Title: NCU00018 Cell division control protein Cdc48 in Neurospora crassa

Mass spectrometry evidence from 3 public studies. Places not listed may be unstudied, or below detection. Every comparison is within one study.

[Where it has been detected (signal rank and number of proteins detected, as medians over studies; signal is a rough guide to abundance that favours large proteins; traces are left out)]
  conidia | no. 13 of 3600 (1 study)
  mycelium | no. 21 of 3600 (1 study)
  cultured cells | no. 64 of 3200 (2 studies, 37 to 90)